**PC 16:0_16:3**

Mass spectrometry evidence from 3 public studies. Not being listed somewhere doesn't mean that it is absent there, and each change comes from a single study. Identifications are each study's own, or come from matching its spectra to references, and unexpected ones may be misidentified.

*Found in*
aerial parts (Arabidopsis thaliana); 1 study
shoot (Arabidopsis thaliana); 1 study
iPSC-derived cardiomyocytes (Homo sapiens); 1 study
aerial parts (Oryza sativa); 1 study
aerial parts (Solanum melongena); 1 study

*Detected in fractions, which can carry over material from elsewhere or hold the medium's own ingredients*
skeletal muscle, mitochondria (Mus musculus); 1 study

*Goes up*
upper-ground parts of 17-day-old Arabidopsis thaliana Col-0 plants grown on agar plates | heat stress (38 °C, 1 day) vs control (22 °C) | 3.4x (n=3)